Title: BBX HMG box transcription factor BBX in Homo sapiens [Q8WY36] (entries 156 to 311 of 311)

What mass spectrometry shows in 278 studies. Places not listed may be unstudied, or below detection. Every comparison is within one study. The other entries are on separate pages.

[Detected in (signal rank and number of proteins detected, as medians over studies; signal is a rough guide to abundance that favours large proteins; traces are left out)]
- liver endothelial cells; #5200 of 8400 (1 study)
- TT cells; #5100 of 8100 (1 study)
- valve interstitial cells; #4900 of 7600 (1 study)
- kidney endothelial cells; #5300 of 8500 (1 study)
- A-498 cells; #4900 of 7400 (1 study)
- HUVEC; #5400 of 8900 (2 studies, 5300 to 5600)
- cultured cancer cells; #5300 of 8300 (1 study)
- aortic endothelial cells; #5400 of 8600 (1 study)
- Caco-2 cells; #5200 of 7400 (1 study)
- trophectoderm-like cells; #5600 of 8600 (1 study)
- cardiac endothelial cells; #5500 of 8400 (1 study)
- LP-1 cells; #5500 of 8100 (1 study)
- NCI-H1975 cells; #5400 of 7900 (1 study)
- lung endothelial cells; #5700 of 8500 (1 study)
- mobilized peripheral blood CD34+ cells; #5600 of 8300 (1 study)
- kidney tubular epithelial cells; #6100 of 9200 (1 study)
- ovarian tumor; #6000 of 8900 (1 study)
- PANC-1 cells; #6000 of 8600 (1 study)

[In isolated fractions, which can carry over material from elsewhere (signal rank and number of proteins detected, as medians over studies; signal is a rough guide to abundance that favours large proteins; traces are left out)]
- fibroblasts, nucleus; #1800 of 6600 (1 study)
- fibroblasts, nucleus (Homo sapiens with Murine respirovirus); #1900 of 6600 (1 study)

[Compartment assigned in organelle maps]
- nucleus; U2OS cells, NCI-H1568 cells, NCI-H1975 cells, NCI-H2009 cells, NCI-H727 cells, HEK293 cells
- high-density nucleosol, including ribosome; HCC827 cells, MCF7 cells, NCI-H322 cells, U251 cells

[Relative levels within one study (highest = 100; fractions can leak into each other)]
- HCC1569 cells 100, HCC70 cells 81, HCC1937 cells 73, MCF7 cells 69, down to SK-BR-3 cells 46
- RKO cells 100, HT-29 cells 49, induced pluripotent stem cells 27
- SH-4 cells 100, G-361 cells 90, RPMI-7951 cells 76, A375 cells 70, down to SK-MEL-3 cells 35
- KYSE-270 cells 100, SU.86.86 cells 50, TT cells 29, COR-L24 cells 10

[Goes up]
- second-passage xenograft vs primary sample [FACS-purified hCD45+ hCD33+ leukemic blasts from acute myeloid leukemia]: quantified only in Xenograft P2 (n=5)
- embryoid bodies vs iPSCs [embryoid bodies differentiated from human hi12 iPSCs vs human hi12 induced pluripotent stem cells]: 1.9x (n=3)
- miR-34a vs negative control siRNA [human HEK293T cells]: 1.4x (n=5)
- abasic-modified miR-34a vs negative control siRNA [human HEK293T cells]: 1.3x (n=5)
- acetaminophen vs DMSO vehicle [human HepG2 hepatoma cells]: 7.6x (n=3)
- MG132 (from 2 h after infection) vs no MG132, in vaccinia virus infection at 12 h [human HFFF-TERT fibroblasts]: 1.6x (n=3)
- 25 µM mitragynine (24 h) vs DMSO vehicle [human HT-29 colorectal adenocarcinoma cells]: 2.2x (n=5)
- 50 µM mitragynine (24 h) vs DMSO vehicle [human HT-29 colorectal adenocarcinoma cells]: 4.8x (n=5)
- DMAG-17 (3 days) vs untreated [proliferative early-passage human IMR90 lung fibroblasts]: 1.6x (n=3)
- day 4 vs day 0 of neuronal differentiation [H9 human embryonic stem cells differentiating into induced neurons by NGN2 induction]: 1.4x (n=2)
- day 6 vs day 0 of neuronal differentiation [H9 human embryonic stem cells differentiating into induced neurons by NGN2 induction]: 1.3x (n=2)
- day 3 of neuronal differentiation vs undifferentiated iPSCs [human KOLF2.1J iPSCs differentiated into neurons in culture]: 1.9x (n=5)
- day 7 of neuronal differentiation vs undifferentiated iPSCs [human KOLF2.1J iPSCs differentiated into neurons in culture]: 1.9x (n=5)
- day 7 of differentiation vs day 0 iPSCs [human Ff-I01 iPSCs differentiated into hepatocyte-like cells in 2D culture]: 1.8x (n=3)
- ALKAL2 with lorlatinib vs ALKAL2 alone, 24 h [human NB1 neuroblastoma cells]: 1.4x (n=2)
- ZNF217 knockout vs wild type [human RC-K8 lymphoma cell clones]: 1.9x (n=4)
- Pladienolide B (1.5 nM, 48 h) vs untreated [human SW620 colorectal adenocarcinoma cells]: 1.4x (n=3)
- tRNALeu(TAA) transfection vs no tRNA, both with 100 nM camptothecin [human TOV-112D ovarian cancer cells treated with transfection reagent]: 1.5x (n=3)
- 2% DMSO vs N2B27 medium without DMSO [human naive pluripotent stem cells differentiated in 2D culture toward trophectoderm]: 2.1x

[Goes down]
- 6 Gy irradiation (48 h) vs untreated, in PBRM1 knockout cells [human 1BR3-hTERT immortalized fibroblasts]: 1.3x (n=2)
- CR-1-31-B (10 nM, 36 h) vs DMSO [human A375 melanoma cells]: 1.6x (n=4)
- influenza A virus infection (18 h) vs mock [human A549 cells]: 1.5x (n=3)
- SARS-CoV-2 infection (24 h) vs uninfected [human A549-ACE2 cells]: 1.6x (n=2)
- EBV infection (4 days) vs uninfected [primary B cells isolated from human peripheral blood and cultured]: 1.6x (n=3)
- EBV infection (7 days) vs uninfected [primary B cells isolated from human peripheral blood and cultured]: 1.6x (n=3)
- EBV infection (14 days) vs uninfected [primary B cells isolated from human peripheral blood and cultured]: 1.6x (n=3)
- EBV infection (28 days) vs uninfected [primary B cells isolated from human peripheral blood and cultured]: 1.5x (n=3)
- SARS-CoV-2 infection (24 h) vs mock [human Calu-3 cells]: 1.6x (n=3)
- BRG1 knockout after 8 months vs early time point [human HCT116 colorectal cancer cells]: 1.4x (n=2)
- BI03058451 (1 µM, 24 h) vs DMSO [human HEK293 cells]: 1.9x (n=3)
- cycloheximide (100 µg/ml, 24 h) vs DMSO [human HEK293 cells]: 2x (n=3)
- CC-885 (1 µM, 24 h) vs DMSO [human HEK293 cells]: 2x (n=3)
- MVA infection with cytosine arabinoside (18 h) vs mock-infected [human HFFF-TERT telomerase-immortalised foreskin fibroblasts]: 1.5x (n=2)
- narciclasine (24 h) vs DMSO [human HMC3 microglial cells]: 2.1x (n=3)
- Torin2 (24 h) vs DMSO [human HMC3 microglial cells]: 2.1x (n=3)
- CD44 siRNA knockdown vs control [human Hs578T breast cancer cells]: 1.6x (n=3)
- serum starvation (0.01% FBS, 1 day) vs complete medium [proliferative early-passage human IMR90 lung fibroblasts]: 1.6x (n=3)
- day 7 of neuronal induction vs undifferentiated iPSCs [human iPSC-derived cells carrying doxycycline-inducible NGN2, cultured feeder-free]: 1.9x (n=3)
- day 14 of neuronal induction vs undifferentiated iPSCs [human iPSC-derived cells carrying doxycycline-inducible NGN2, cultured feeder-free]: 2.2x (n=3)
- day 60 vs day 5 of maturation, wild type [human iPSC-derived cardiomyocytes]: 2.6x (n=3)
- day 60 vs day 5 of maturation, cTnC D65A mutant [human iPSC-derived cardiomyocytes]: 3.5x (n=3)
- day 5 vs day 3 of doxycycline-induced NGN3 differentiation [human NGN3-inducible iPSC-derived neurons (NGN3m line) differentiated in culture]: quantified only in Day 3 (n=3)
- day 13 of differentiation vs day 0 iPSCs [human Ff-I01 iPSCs differentiated into hepatocyte-like cells in 2D culture]: 1.5x (n=3)
- day 21 of differentiation vs day 0 iPSCs [human Ff-I01 iPSCs differentiated into hepatocyte-like cells in 2D culture]: 2.2x (n=3)
- tamoxifen-resistant (TAMR) vs parental, both serum-starved and unstimulated [human MCF7 breast cancer cells]: quantified only in parental 0 min (n=3)
- CD44 siRNA knockdown vs control [human MDA-MB-231 breast cancer cells]: 1.5x (n=3)
- palbociclib (7 days) vs DMSO, in serum-containing medium [human MDA-MB-231 breast cancer cells]: 1.4x (n=2)
- palbociclib (7 days) vs DMSO, serum-free medium for the last 24 h [human MDA-MB-231 breast cancer cells]: 1.4x (n=3)
- CD44 siRNA knockdown vs control [human MDA-MB-468 breast cancer cells]: 1.5x (n=3)
- doxycycline-induced CDS2 knockout vs DMSO vehicle [human OMM2.5 uveal melanoma cells expressing Cas9 with a doxycycline-inducible CDS2 sgRNA]: 1.5x (n=3)
- 5 uM brequinar (24 h) vs DMSO [human PaTu-8988T pancreatic cancer cells]: 1.7x (n=3)
- signet ring carcinoma cells vs non-cancerous epithelial cells [laser-microdissected cells from formalin-fixed prostate tissue of a patient with signet ring cell carcinoma]: 2.4x (n=3)
- day 18 vs day 0 of neuronal induction, 2D culture [human ReNcell neural stem cells differentiated into neurons]: 1.5x (n=2)
- CTCF degradation by IAA (24 h) vs untreated [human SEM B-cell acute lymphoblastic leukemia cells carrying an auxin-inducible degron on CTCF]: 1.5x (n=3)
- CTCF degradation by IAA (48 h) vs untreated [human SEM B-cell acute lymphoblastic leukemia cells carrying an auxin-inducible degron on CTCF]: 1.4x (n=3)
- differentiated vs undifferentiated, wild type [human SH-SY5Y neuroblastoma cells]: 1.6x (n=3)
- prostratin vs untreated [human U1 promonocytic cells latently infected with HIV-1]: 1.4x (n=3)

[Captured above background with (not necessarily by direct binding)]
- BRD9-TurboID vs mCherry-TurboID control [streptavidin pull-downs of biotinylated proteins from human A549 cells expressing BRD9-TurboID vs streptavidin pull-downs of biotinylated proteins from human A549 cells expressing mCherry-TurboID]: 4.6x (n=3)
- TCL1A antibody pull-down vs IgG isotype control [immunoprecipitates from human chronic lymphocytic leukemia cells vs immunoprecipitates from human B-cell lysates]: quantified only in CLL TCL1A IP (n=3)
- BirA*-ARGLU1 pull-down vs BirA* alone, both vehicle-treated [BioID streptavidin pull-downs of BirA*-ARGLU1 from human Flp-In T-REx 293 cells vs streptavidin pull-downs of BirA* control from human Flp-In T-REx 293 cells]: 14x (n=2)
- BirA*-GR pull-down vs BirA* alone, both with dexamethasone [BioID streptavidin pull-downs of BirA*-GR from human Flp-In T-REx 293 cells vs streptavidin pull-downs of BirA* control from human Flp-In T-REx 293 cells]: 5.3x (n=2)
- ADAR1 p110 wild-type bait vs GFP control bait, no interferon [tagged-bait pull-downs from human Flp-In T-REx 293 cells]: quantified only in p110 WT untreated (n=3)
- ADAR1 p110 wild-type bait vs GFP control bait, interferon treated [tagged-bait pull-downs from human Flp-In T-REx 293 cells]: quantified only in p110 WT IFN (n=3)
- ADAR1 p150 wild-type bait vs GFP control bait, interferon treated [tagged-bait pull-downs from human Flp-In T-REx 293 cells]: quantified only in p150 WT IFN (n=3)
- HDAC1-FLAG pull-down vs control pull-down [anti-FLAG pull-downs from human HAP1 cells]: 20x (n=3)
- anti-IGF2BP3 pull-down vs control IgG, tunicamycin [anti-IGF2BP3 or control IgG immunoprecipitates from human HCT116 cells]: 19x (n=3)
- anti-IGF2BP3 pull-down with RNase wash vs control IgG, DMSO vehicle [anti-IGF2BP3 or control IgG immunoprecipitates from human HCT116 cells]: 28x (n=3)
- full-length RNPS1-UltraID vs NLS-UltraID control [streptavidin pull-downs of biotinylated proteins from human HEK293 Flp-In T-REx cells expressing Myc-UltraID constructs]: quantified only in RNPS1 full-length (n=4)
- tLT330-BirA*Flag pull-down vs BirA*Flag alone [streptavidin pull-downs from human HEK293 cells]: 5.1x (n=3)
- GFP-TRIB3 pull-down vs GFP alone [anti-GFP pull-downs from human HEK293T cells transiently expressing GFP-fusion proteins]: 9.4x (n=3)
- GFP-TRIB3 N-terminal deletion pull-down vs GFP alone [anti-GFP pull-downs from human HEK293T cells transiently expressing GFP-fusion proteins]: 7.7x (n=3)
- GFP-TRIB3 C-terminal deletion pull-down vs GFP alone [anti-GFP pull-downs from human HEK293T cells transiently expressing GFP-fusion proteins]: 11x (n=3)
- MAFG miniTurbo pull-down (DMSO) vs NLS-miniTurbo control [streptavidin pull-downs of biotinylated proteins from human HEK293T cells expressing miniTurbo fusions]: 12x (n=2)
- TTP zinc-finger mutant-APEX2 pull-down vs GFP-APEX2 control [streptavidin pull-downs of APEX2-labelled proteins from doxycycline-induced human HEK293T cells expressing APEX2 fusion constructs]: 2.7x (n=3)
- FLAG-STREP-Elongin-C/MYC-Elongin-B pull-down vs FLAG-STREP empty vector pull-down [anti-FLAG/STREP affinity purifications from human HEK293T cells]: quantified only in Elongin-C bait (n=3)
- MBD3-3xFLAG pull-down vs untagged control pull-down [anti-FLAG pull-downs from nuclear extract of human induced pluripotent stem cells]: quantified only in MBD3-FLAG (n=3)
- CXXC1 pull-down vs IgG control [anti-IgG, anti-CXXC1 and anti-SETD1 immunoprecipitations from human multiple myeloma cells]: quantified only in CXXC1 IP (n=4)
- EVI1 IP vs IgG IP, in 4x PLASS control cells [anti-EVI1 immunoprecipitates from nuclear lysates of human MUTZ3 cells vs IgG control immunoprecipitates from nuclear lysates of human MUTZ3 cells]: quantified only in EVI1 IP PLASS (n=3)
- C/EBPα p30-BirA vs BirA alone [neutravidin pull-downs of biotinylated proteins from human NB4 cells expressing BirA ligase]: 2.9x (n=4)
- TurboID-PML wild type vs TurboID alone [streptavidin pull-downs from human U2OS cell lines stably expressing TurboID constructs]: quantified only in PML WT (n=3)
- TurboID-PML 3MAS mutant vs TurboID alone [streptavidin pull-downs from human U2OS cell lines stably expressing TurboID constructs]: quantified only in PML 3MAS (n=3)
- TurboID-Δ133p53β pull-down vs TurboID alone [streptavidin pull-downs from human U2OS Flp-In T-REx cells expressing TurboID fusions, induced with tetracycline for 24 h]: 2.1x (n=3)

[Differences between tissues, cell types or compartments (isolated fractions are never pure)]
- nucleus vs cytosol, resting cells [Homo sapiens CD4+ T cells]: 4.3x higher (n=3)
- immortalized HCMEC/D3 cells vs primary HBMVEC [Homo sapiens]: 4.8x higher (n=3)
- HT-29 cells vs iPSCs [Homo sapiens]: 1.8x higher (n=3)
- RKO cells vs iPSCs [Homo sapiens]: 3.7x higher (n=3)

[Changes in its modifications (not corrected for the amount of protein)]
- S159 phosphorylation (Q8WY36): 10% serum (10 min) vs untreated [human BT-474 cells]: 2x higher (n=4)
- S159 phosphorylation (Q8WY36): 10% serum (10 min) vs untreated [human cardiac myocytes (HCM) in culture]: 3x higher (n=4)
- S159 phosphorylation (Q8WY36): 10% serum (10 min) vs untreated [human DLD-1 cells]: 2.9x higher (n=4)
- S159 phosphorylation (Q8WY36): 10% serum (10 min) vs untreated [human HaCaT cells]: 2.1x higher (n=4)
- S159 phosphorylation (Q8WY36): FGF4 (1 h) vs untreated [human MCF-7 breast cancer cells]: 4.1x higher (n=3)
- S159 phosphorylation (Q8WY36): 10% serum (10 min) vs untreated [human MIA PaCa-2 cells]: 2.7x higher (n=4)
- S159 phosphorylation (Q8WY36): 10% serum (10 min) vs untreated [human ML-1 cells]: 2.4x higher (n=4)
- S159 phosphorylation (Q8WY36): vvDD-IL2 vaccinia virus infection vs mock [human PANC-1 pancreatic carcinoma cells]: 1.3x higher (n=4)
- S159 phosphorylation (Q8WY36): SCF (8 min) vs untreated [human skin-derived mast cells cultured from skin]: 3.4x higher (n=3)
- S159 phosphorylation (Q8WY36): SCF (30 min) vs untreated [human skin-derived mast cells cultured from skin]: 4x higher (n=3)
- S159 phosphorylation (Q8WY36): SCF (8 min) vs untreated [human skin-derived mast cells cultured from foreskin tissue]: 3.4x higher (n=3)
- S159 phosphorylation (Q8WY36): SCF (30 min) vs untreated [human skin-derived mast cells cultured from foreskin tissue]: 4x higher (n=3)
- S175 phosphorylation (Q8WY36): brigatinib (2.5 µM, 24 h) vs untreated [human OVCAR-8 ovarian cancer cells]: 2.9x lower (n=3)
- S183 phosphorylation (Q8WY36): MRTX1257 (24 h) vs DMSO [human NCI-H358 lung cancer cells]: 1.6x lower (n=4)
- S183 phosphorylation (Q8WY36): tamoxifen-resistant (TAMR) vs parental, both serum-starved and unstimulated [human MCF7 breast cancer cells]: 4x lower (n=3)
- S243 phosphorylation (Q8WY36): 10% serum (10 min) vs untreated [human DLD-1 cells]: 1.8x higher (n=4)
- S243 phosphorylation (Q8WY36): FGF4 (1 h) vs untreated [human MCF-7 breast cancer cells]: 2.9x higher (n=3)
- S243 phosphorylation (Q8WY36): tamoxifen-resistant (TAMR) vs parental, both serum-starved and unstimulated [human MCF7 breast cancer cells]: 7.3x lower (n=3)
- S479 phosphorylation (Q8WY36): trametinib (1 µM, 2 h) vs DMSO [human WM239a melanoma cells stably expressing BRAF V600E]: 2.4x lower (n=4)
- S481 phosphorylation (Q8WY36): 10% serum (10 min) vs untreated [human ML-1 cells]: 7x lower (n=4)
- S649 phosphorylation (Q8WY36): MRTX1257 (24 h) vs DMSO [human MIA PaCa-2 pancreatic cancer cells]: 1.4x higher (n=4)
- S649 phosphorylation (Q8WY36): ZNF217 knockout vs wild type [human RC-K8 lymphoma cell clones]: 1.9x higher (n=4)
- S649 phosphorylation (Q8WY36): MRTX1257 (72 h) vs DMSO [human SW837 colorectal cancer cells]: 1.5x lower (n=4)
- S704 phosphorylation (Q8WY36): 30 min anti-IgM stimulation vs unstimulated, both with DMSO solvent [human BL-2 Burkitt lymphoma cells]: 1.5x lower (n=2)
- S704 phosphorylation (Q8WY36): ZNF217 knockout vs wild type [human RC-K8 lymphoma cell clones]: 1.8x higher (n=4)
- S704 phosphorylation (Q8WY36): kinase-dead DYRK1A(K188R)-SFB vs wild-type DYRK1A-SFB overexpression [human RPE-1 retinal pigment epithelial cells]: 1.4x higher (n=4)
- S822 phosphorylation (Q8WY36): DYRK1B-SFB overexpression (doxycycline, 36 h) vs DYRK1B control line [human RPE1 epithelial cells]: 3.9x lower (n=2)
- S844 phosphorylation (Q8WY36): CT45 siRNA vs control siRNA, carboplatin [human 59M ovarian cancer cells]: quantified only in siCtrl carboplatin (n=4)
- S844 phosphorylation (Q8WY36): bFGF (50 ng/ml, 5 min) vs PBS, both with DMSO pretreatment [human D425 medulloblastoma cells]: 1.4x lower (n=3)
- S844 phosphorylation (Q8WY36): bFGF (50 ng/ml, 5 min) vs PBS, both with C7 pretreatment [human D425 medulloblastoma cells]: 1.4x lower (n=2)
- S844 phosphorylation (Q8WY36): bFGF (50 ng/ml, 5 min) vs PBS, both with Prostetin pretreatment [human D425 medulloblastoma cells]: 1.4x lower (n=3)
- S844 phosphorylation (Q8WY36): 2 µM rosiglitazone vs solvent control [differentiated human SGBS adipocytes at day 12]: 2.2x lower (n=4)
- S844 phosphorylation (Q8WY36): differentiated adipocytes (solvent) vs preadipocytes [differentiated human SGBS adipocytes at day 12 vs human SGBS preadipocytes]: 1.9x higher (n=4)
- S844 phosphorylation (Q8WY36): SCF (30 min) vs untreated [human skin-derived mast cells cultured from skin]: 2.2x lower (n=3)
- S844 phosphorylation (Q8WY36): SCF (30 min) vs untreated [human skin-derived mast cells cultured from foreskin tissue]: 2.2x lower (n=3)
- S844 phosphorylation (Q8WY36): 4 days vs 0 min of differentiation [human pluripotent stem cells differentiating into cerebral organoids]: 1.5x higher (n=4)
- S844 phosphorylation (Q8WY36): 8 days vs 0 min of differentiation [human pluripotent stem cells differentiating into cerebral organoids]: 1.8x higher (n=4)
- T468 phosphorylation (Q8WY36): vvDD-IL2 vaccinia virus infection vs mock [human PANC-1 pancreatic carcinoma cells]: 1.7x lower (n=4)
- T568 phosphorylation (Q8WY36): 30 min anti-IgM stimulation vs unstimulated, both with DMSO solvent [human BL-2 Burkitt lymphoma cells]: 1.3x lower (n=2)
- T578 phosphorylation (Q8WY36): 10% serum (10 min) vs untreated [human BT-474 cells]: 4.3x higher (n=4)
- T578 phosphorylation (Q8WY36): 10% serum (10 min) vs untreated [human cardiac myocytes (HCM) in culture]: 17x higher (n=4)
- T578 phosphorylation (Q8WY36): 10% serum (10 min) vs untreated [human DLD-1 cells]: 11x higher (n=4)
- T578 phosphorylation (Q8WY36): 10% serum (10 min) vs untreated [human ML-1 cells]: 4.1x higher (n=4)
- T707 phosphorylation (Q8WY36): 10% serum (10 min) vs untreated [human BT-474 cells]: 15x lower (n=4)